Equus caballus MYL6 – Myosin light polypeptide 6

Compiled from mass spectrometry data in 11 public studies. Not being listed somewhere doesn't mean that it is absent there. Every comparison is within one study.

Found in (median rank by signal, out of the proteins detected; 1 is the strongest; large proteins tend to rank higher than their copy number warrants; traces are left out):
• superficial digital flexor tendon: #65 of 4600 (1 study)
• common digital extensor tendon: #63 of 3800 (1 study)
• myofibroblasts: #58 of 3200 (1 study)
• deep digital flexor tendon: #71 of 3900 (1 study)
• dental pulp: #73 of 880 (1 study)
• endometrium: #170 of 2000 (1 study)
• left atrium: #260 of 3100 (3 studies, 250 to 1100)
• articular cartilage: #320 of 3000 (1 study)
• uterine fluid: #140 of 360 (1 study)
• synovial fluid: #240 of 670 (1 study)
• yolk sac fluid: #240 of 660 (1 study)
• right atrium: #700 of 3900 (2 studies, 290 to 1100)
• left ventricle: #890 of 3600 (2 studies, 600 to 1200)
• right ventricle: #1200 of 4600 (1 study)

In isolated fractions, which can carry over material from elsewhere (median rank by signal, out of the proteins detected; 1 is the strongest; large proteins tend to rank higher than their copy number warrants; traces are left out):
• superficial digital flexor tendon, interfascicular matrix: #63 of 370 (1 study)
• superficial digital flexor tendon, fascicles: #65 of 230 (1 study)
• co-culture, culture medium: #170 of 600 (1 study)